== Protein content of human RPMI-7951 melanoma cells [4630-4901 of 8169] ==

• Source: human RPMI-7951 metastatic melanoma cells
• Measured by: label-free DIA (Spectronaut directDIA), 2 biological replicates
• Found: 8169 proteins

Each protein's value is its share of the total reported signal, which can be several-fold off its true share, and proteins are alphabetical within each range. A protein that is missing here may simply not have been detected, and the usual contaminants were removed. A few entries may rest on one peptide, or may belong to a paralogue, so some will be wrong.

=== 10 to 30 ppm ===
• Acyl-CoA dehydrogenase family member 11 (ACAD11)
• Acyl-CoA-binding domain-containing protein 6 (ACBD6)
• 1-acyl-sn-glycerol-3-phosphate acyltransferase gamma (AGPAT3)
• AP-3 complex subunit beta-2 (AP3B2)
• Arf-GAP with SH3 domain, ANK repeat and PH domain-containing protein 2 (ASAP2)
• Cyclic AMP-dependent transcription factor ATF-2 (ATF2)
• Copper-transporting ATPase 1 (ATP7A)
• Probable phospholipid-transporting ATPase IIA (ATP9A)
• BAG family molecular chaperone regulator 5 (BAG5)
• B-cell receptor-associated protein 29 (BCAP29)
• Branched-chain alpha-ketoacid dehydrogenase kinase (BCKDK)
• B-cell CLL/lymphoma 9-like protein (BCL9L)
• BCL2/adenovirus E1B 19 kDa protein-interacting protein 2 (BNIP2)
• BCL2/adenovirus E1B 19 kDa protein-interacting protein 3-like (BNIP3L)
• Biorientation of chromosomes in cell division protein 1 (BOD1)
• BRCA1-associated protein (BRAP)
• Ester hydrolase C11orf54 (C11orf54)
• UPF0235 protein C15orf40 (C15orf40)
• UPF0449 protein C19orf25 (C19orf25)
• Carbonic anhydrase 5B, mitochondrial (CA5B)
• Macrophage-capping protein (CAPG)
• Caspase recruitment domain-containing protein 19 (CARD19)
• Caspase-1 (CASP1)
• Caspase-7 (CASP7)
• CCN family member 1 (CCN1)
• Cyclin-dependent kinase 12 (CDK12)
• Cyclin-dependent kinase 16 (CDK16)
• CUGBP Elav-like family member 2 (CELF2)
• Centrosomal protein of 44 kDa (CEP44)
• Centrosomal protein of 55 kDa (CEP55)
• Cilia- and flagella-associated protein 298 (CFAP298)
• Coiled-coil-helix-coiled-coil-helix domain-containing protein 5 (CHCHD5)
• Chromodomain-helicase-DNA-binding protein 2 (CHD2)
• C-type lectin domain family 11 member A (CLEC11A)
• Dual specificity protein kinase CLK3 (CLK3)
• Conserved oligomeric Golgi complex subunit 2 (COG2)
• COMM domain-containing protein 1 (COMMD1)
• COMM domain-containing protein 9 (COMMD9)
• NADPH-dependent 3-demethoxyubiquinone 3-hydroxylase, mitochondrial (COQ7)
• Protein cereblon (CRBN)
• Protein disulfide isomerase CRELD1 (CRELD1)
• CXXC-type zinc finger protein 1 (CXXC1)
• Cytohesin-3 (CYTH3)
• Disheveled-associated activator of morphogenesis 1 (DAAM1)
• DDB1- and CUL4-associated factor 6 (DCAF6)
• Dephospho-CoA kinase domain-containing protein (DCAKD)
• Probable ATP-dependent RNA helicase DDX28 (DDX28)
• Probable ATP-dependent RNA helicase DDX52 (DDX52)
• Decreased expression in renal and prostate cancer protein (DERPC)
• Probable ATP-dependent RNA helicase DHX35 (DHX35)
• Rho GTPase-activating protein 7 (DLC1)
• DNA methyltransferase 1-associated protein 1 (DMAP1)
• DnaJ homolog subfamily C member 5 (DNAJC5)
• Dedicator of cytokinesis protein 5 (DOCK5)
• Protein downstream neighbor of Son (DONSON)
• Diphthine methyl ester synthase (DPH5)
• Segment polarity protein dishevelled homolog DVL-3 (DVL3)
• ER degradation-enhancing alpha-mannosidase-like protein 3 (EDEM3)
• Probable RNA-binding protein EIF1AD (EIF1AD)
• Elongator complex protein 2 (ELP2)
• General transcription and DNA repair factor IIH helicase/translocase subunit XPB (ERCC3)
• ETS domain-containing transcription factor ERF (ERF)
• Protein FAM234A (FAM234A)
• Ferredoxin-2, mitochondrial (FDX2)
• Focadhesin (FOCAD)
• Polypeptide N-acetylgalactosaminyltransferase 3 (GALNT3)
• Guanylate-binding protein 2 (GBP2)
• Intron Large complex component GCFC2 (GCFC2)
• Glutamate--cysteine ligase catalytic subunit (GCLC)
• Gem-associated protein 7 (GEMIN7)
• Glutathione hydrolase 7 (GGT7)
• Glioma pathogenesis-related protein 1 (GLIPR1)
• Glutamate dehydrogenase 2, mitochondrial (GLUD2)
• Guanine nucleotide-binding protein subunit beta-like protein 1 (GNB1L)
• Guanine nucleotide-binding protein G(I)/G(S)/G(O) subunit gamma-11 (GNG11)
• GPALPP motifs-containing protein 1 (GPALPP1)
• G patch domain-containing protein 11 (GPATCH11)
• Golgi pH regulator A (GPR89A/GPR89B)
• Glutathione peroxidase 7 (GPX7)
• Beta-adrenergic receptor kinase 1 (GRK2)
• GSK3B-interacting protein (GSKIP)
• General transcription factor IIH subunit 3 (GTF2H3)
• Abasic site processing protein HMCES (HMCES)
• Iron-sulfur cluster assembly factor IBA57, mitochondrial (IBA57)
• Immunoglobulin superfamily member 3 (IGSF3)
• Protein IMPACT (IMPACT)
• Integrator complex subunit 12 (INTS12)
• Ras GTPase-activating-like protein IQGAP2 (IQGAP2)
• Transcription factor Jun (JUN)
• Lysine-specific demethylase 6A (KDM6A)
• Kinesin-like protein KIF11 (KIF11)
• Kinesin-like protein KIF23 (KIF23)
• Kynurenine--oxoglutarate transaminase 1 (KYAT1)
• Inner nuclear membrane protein Man1 (LEMD3)
• Galectin-8 (LGALS8)
• Lysosomal acid lipase/cholesteryl ester hydrolase (LIPA)
• Lysophospholipid acyltransferase 5 (LPCAT3)
• Lipopolysaccharide-responsive and beige-like anchor protein (LRBA)
• Volume-regulated anion channel subunit LRRC8C (LRRC8C)
• E3 ubiquitin-protein transferase MAEA (MAEA)
• Melanoma-associated antigen 4 (MAGEA4)
• Melanoma-associated antigen D1 (MAGED1)
• Protein mago nashi homolog (MAGOH)
• Mannosyl-oligosaccharide 1,2-alpha-mannosidase IB (MAN1A2)
• Dual specificity mitogen-activated protein kinase kinase 4 (MAP2K4)
• Serine/threonine-protein kinase greatwall (MASTL)
• Mediator of RNA polymerase II transcription subunit 18 (MED18)
• Mediator of RNA polymerase II transcription subunit 30 (MED30)
• Monoglyceride lipase (MGLL)
• Misshapen-like kinase 1 (MINK1)
• GATOR2 complex protein MIOS (MIOS)
• E3 ubiquitin-protein ligase makorin-1 (MKRN1)
• Protein ENL (MLLT1)
• Target of rapamycin complex subunit LST8 (MLST8)
• MAGUK p55 subfamily member 2 (MPP2)
• Myelin protein zero-like protein 1 (MPZL1)
• rRNA methyltransferase 3, mitochondrial (MRM3)
• Large ribosomal subunit protein uL10m (MRPL10)
• Large ribosomal subunit protein bL33m (MRPL33)
• Large ribosomal subunit protein mL42 (MRPL42)
• Large ribosomal subunit protein mL63 (MRPL57)
• DNA mismatch repair protein Msh3 (MSH3)
• Methylsterol monooxygenase 1 (MSMO1)
• Putative macrophage stimulating 1-like protein (MST1L)
• Cytochrome c oxidase subunit 3 (MT-CO3)
• Metallothionein-1E (MT1E)
• Mitochondrial fission regulator 2 (MTFR2)
• Phosphatidylinositol-3,5-bisphosphate 3-phosphatase MTMR2 (MTMR2)
• Mitotic-spindle organizing protein 2B (MZT2B)
• E3 ubiquitin-protein ligase NEDD4-like (NEDD4L)
• Ribosome quality control complex subunit NEMF (NEMF)
• Nucleoside diphosphate kinase homolog 7 (NME7)
• U3 small nucleolar RNA-associated protein NOL7 (NOL7)
• BOS complex subunit NOMO3 (NOMO3/NOMO2)
• Nucleolar protein 9 (NOP9)
• Probable aminopeptidase NPEPL1 (NPEPL1)
• Nuclear receptor subfamily 2 group C member 2 (NR2C2)
• 2-oxoglutarate dehydrogenase-like, mitochondrial (OGDHL)
• Osteopetrosis-associated transmembrane protein 1 (OSTM1)
• Polyadenylate-binding protein-interacting protein 2 (PAIP2)
• Protein mono-ADP-ribosyltransferase PARP9 (PARP9)
• Pre-B-cell leukemia transcription factor-interacting protein 1 (PBXIP1)
• Prenylcysteine oxidase 1-like (PCYOX1L)
• Programmed cell death protein 2-like (PDCD2L)
• Inactive tyrosine-protein kinase PEAK1 (PEAK1)
• Retrotransposon-derived protein PEG10 (PEG10)
• Peroxisomal membrane protein 11B (PEX11B)
• Peroxisomal targeting signal 1 receptor (PEX5)
• PHD finger protein 3 (PHF3)
• Phosphatidylinositol 4-phosphate 3-kinase C2 domain-containing subunit alpha (PIK3C2A)
• Phosphatidylinositol 4,5-bisphosphate 3-kinase catalytic subunit alpha isoform (PIK3CA)
• Phosphatidylinositol 5-phosphate 4-kinase type-2 beta (PIP4K2B)
• Cytoplasmic phosphatidylinositol transfer protein 1 (PITPNC1)
• Cytosolic phospholipase A2 (PLA2G4A)
• Pleckstrin homology domain-containing family F member 1 (PLEKHF1)
• Perilipin-2 (PLIN2)
• DNA polymerase beta (POLB)
• DNA-directed RNA polymerase II subunit RPB9 (POLR2I)
• DNA-directed RNA polymerase III subunit RPC2 (POLR3B)
• Proteasome maturation protein (POMP)
• POU domain, class 2, transcription factor 1 (POU2F1)
• Suppressor of SWI4 1 homolog (PPAN)
• RING-type E3 ubiquitin-protein ligase PPIL2 (PPIL2)
• Protein phosphatase 1 regulatory subunit 21 (PPP1R21)
• Protein kinase C iota type (PRKCI)
• Mitochondrial ribonuclease P catalytic subunit (PRORP)
• Pre-mRNA-processing factor 39 (PRPF39)
• Protein tyrosine phosphatase type IVA 1 (PTP4A1)
• Peptidyl-tRNA hydrolase (PTRH1)
• Poliovirus receptor (PVR)
• Queuine tRNA-ribosyltransferase accessory subunit 2 (QTRT2)
• Ras-related protein Rab-27B (RAB27B)
• Ras association domain-containing protein 1 (RASSF1)
• Probable RNA-binding protein 19 (RBM19)
• RNA-binding motif protein, X-linked 2 (RBMX2)
• RalBP1-associated Eps domain-containing protein 1 (REPS1)
• All-trans-retinol 13,14-reductase (RETSAT)
• MHC class II regulatory factor RFX1 (RFX1)
• Chaperone Ric-8B (RIC8B)
• Rho-related GTP-binding protein RhoE (RND3)
• E3 ubiquitin-protein ligase RNF5 (RNF5)
• mRNA-capping enzyme (RNGTT)
• Retinitis pigmentosa 9 protein (RP9)
• RPA-interacting protein (RPAIN)
• Ribonuclease P protein subunit p21 (RPP21)
• Ribonuclease P protein subunit p38 (RPP38)
• Ribosomal RNA processing protein 36 homolog (RRP36)
• RWD domain-containing protein 4 (RWDD4)
• Sacsin (SACS)
• Protein Smaug homolog 2 (SAMD4B)
• Protein strawberry notch homolog 1 (SBNO1)
• Stearoyl-CoA desaturase (SCD)
• Protein SCO2 homolog, mitochondrial (SCO2)
• Splicing regulator SDE2 (SDE2)
• Epimerase family protein SDR39U1 (SDR39U1)
• SEC14-like protein 2 (SEC14L2)
• Selenoprotein S (SELENOS)
• Small glutamine-rich tetratricopeptide repeat-containing protein beta (SGTB)
• SH3KBP1-binding protein 1 (SHKBP1)
• NAD-dependent protein deacetylase sirtuin-2 (SIRT2)
• Sialin (SLC17A5)
• Ribosome biogenesis protein SLX9 homolog (SLX9)
• SWI/SNF-related matrix-associated actin-dependent regulator of chromatin subfamily A containing DEAD/H box 1 (SMARCAD1)
• Snurportin-1 (SNUPN)
• Vinexin (SORBS3)
• Helicase SRCAP (SRCAP)
• Serum response factor-binding protein 1 (SRFBP1)
• Protein SSXT (SS18)
• Single-stranded DNA-binding protein 3 (SSBP3)
• Signal transducer and activator of transcription 5B (STAT5B)
• Starch-binding domain-containing protein 1 (STBD1)
• Striatin-interacting protein 1 (STRIP1)
• Sin3 histone deacetylase corepressor complex component SDS3 (SUDS3)
• Succinyl-CoA:glutarate CoA-transferase (SUGCT)
• Formylglycine-generating enzyme (SUMF1)
• Surfeit locus protein 1 (SURF1)
• Pre-mRNA-splicing factor SYF2 (SYF2)
• Synaptogyrin-1 (SYNGR1)
• Synaptojanin-2 (SYNJ2)
• Synaptopodin (SYNPO)
• Transcription initiation factor TFIID subunit 12 (TAF12)
• Transcription initiation factor TFIID subunit 8 (TAF8)
• TATA-box-binding protein (TBP)
• TRPM8 channel-associated factor 1 (TCAF1)
• Transcription elongation factor A protein-like 4 (TCEAL4)
• Transcription factor AP-2 gamma (TFAP2C)
• Thymidine kinase, cytosolic (TK1)
• Transmembrane and coiled-coil domain protein 3 (TMCC3)
• Transmembrane protein 201 (TMEM201)
• Trimeric intracellular cation channel type B (TMEM38B)
• Trafficking protein particle complex subunit 12 (TRAPPC12)
• Trafficking protein particle complex subunit 13 (TRAPPC13)
• Trafficking protein particle complex subunit 5 (TRAPPC5)
• Trafficking protein particle complex subunit 8 (TRAPPC8)
• Transcription intermediary factor 1-alpha (TRIM24)
• Tripartite motif-containing protein 3 (TRIM3)
• E3 ubiquitin-protein ligase TRIM32 (TRIM32)
• Transient receptor potential cation channel subfamily M member 4 (TRPM4)
• Gamma-tubulin complex component 3 (TUBGCP3)
• Dolichyl-diphosphooligosaccharide--protein glycosyltransferase subunit TUSC3 (TUSC3)
• Gamma-taxilin (TXLNG)
• Uridine-cytidine kinase-like 1 (UCKL1)
• Ceramide glucosyltransferase (UGCG)
• Ubiquinol-cytochrome c reductase complex assembly factor 6 (UQCC6)
• Unhealthy ribosome biogenesis protein 2 homolog (URB2)
• Ubiquitin carboxyl-terminal hydrolase 34 (USP34)
• rRNA-processing protein UTP23 homolog (UTP23)
• U3 small nucleolar RNA-associated protein 25 homolog (UTP25)
• Vang-like protein 2 (VANGL2)
• Vacuolar protein sorting-associated protein 33A (VPS33A)
• VPS35 endosomal protein-sorting factor-like (VPS35L)
• Vam6/Vps39-like protein (VPS39)
• Vesicle transport through interaction with t-SNAREs homolog 1A (VTI1A)
• WASH complex subunit 2A (WASHC2A)
• WD repeat-containing protein 13 (WDR13)
• WD repeat-containing protein 55 (WDR55)
• Protein Wiz (WIZ)
• Telomerase Cajal body protein 1 (WRAP53)
• Xylulose kinase (XYLB)
• Zinc finger CCHC domain-containing protein 17 (ZCCHC17)
• AN1-type zinc finger protein 6 (ZFAND6)
• mRNA decay activator protein ZFP36L1 (ZFP36L1)
• Zinc finger CCCH-type with G patch domain-containing protein (ZGPAT)
• Zinc finger matrin-type protein 2 (ZMAT2)
• Zinc finger protein 106 (ZNF106)
• Zinc finger protein 346 (ZNF346)
• Zinc finger protein 592 (ZNF592)
• Zinc finger protein 609 (ZNF609)
• Zinc finger protein 687 (ZNF687)
• NFX1-type zinc finger-containing protein 1 (ZNFX1)
• Zinc finger HIT domain-containing protein 2 (ZNHIT2)
• Protein zwilch homolog (ZWILCH)